**Photosystem I reaction center subunit L___(1 of 1) K02699 - photosystem I subunit XI (psaL) (PSAL) in Chlamydomonas reinhardtii**

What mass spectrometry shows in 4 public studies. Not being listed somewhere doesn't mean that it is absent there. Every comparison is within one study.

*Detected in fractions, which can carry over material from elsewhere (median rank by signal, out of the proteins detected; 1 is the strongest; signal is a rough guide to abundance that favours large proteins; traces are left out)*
- cultured cells, thylakoid membranes: rank 68 of 1300 (1 study)
- chloroplasts, thylakoid membranes: rank 37 of 380 (1 study)

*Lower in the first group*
- high light for 24 h vs normal light, in Chlamydomonas reinhardtii cells grown photoautotrophically in TP medium (strains CC-124, CC-125 and CC-4375 IFT46::YFP): 2.6-fold (n=12)

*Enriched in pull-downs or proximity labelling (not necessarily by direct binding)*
- VIPP1-TurboID pull-down vs mCherry-TurboID, ambient conditions, in streptavidin pull-downs of biotinylated proteins from Chlamydomonas reinhardtii UVM4 cells: quantified only in VIPP1 ambient (n=3)